== ATP synthase subunit e, mitochondrial (ATPsynE) in Drosophila melanogaster [O77134] ==

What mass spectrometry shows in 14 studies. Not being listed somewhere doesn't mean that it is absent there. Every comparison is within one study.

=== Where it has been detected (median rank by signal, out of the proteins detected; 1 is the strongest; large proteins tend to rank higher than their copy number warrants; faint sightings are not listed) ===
* prepupa | no. 99 of 6900 (1 study)
* head | no. 200 of 5300 (3 studies, 46 to 2400)
* flight muscle | no. 210 of 2200 (1 study)
* larva | no. 350 of 5100 (2 studies, 56 to 640)
* whole body | no. 360 of 4300 (2 studies, 110 to 620)
* testis | no. 860 of 5700 (1 study)
* embryo | no. 810 of 1600 (1 study)

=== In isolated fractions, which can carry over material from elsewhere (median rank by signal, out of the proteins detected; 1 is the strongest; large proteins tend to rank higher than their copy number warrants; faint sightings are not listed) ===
* Kc167 cells, nucleus | no. 200 of 3600 (1 study)
* brain, mitochondria | no. 160 of 2000 (1 study)
* L2-4 cells, membranes | no. 810 of 3900 (1 study)

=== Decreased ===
* salm knockdown vs wild type [indirect flight muscles of adult Drosophila melanogaster]: 3.4x (n=2)

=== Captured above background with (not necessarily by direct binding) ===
* 5' triphosphate dsRNA vs 5' hydroxyl dsRNA [nucleic acid affinity pull-downs from lysates of whole Drosophila melanogaster flies]: 18x (n=3)

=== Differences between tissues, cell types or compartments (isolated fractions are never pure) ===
* jump muscle vs flight muscle [Drosophila melanogaster]: 18x lower (n=2)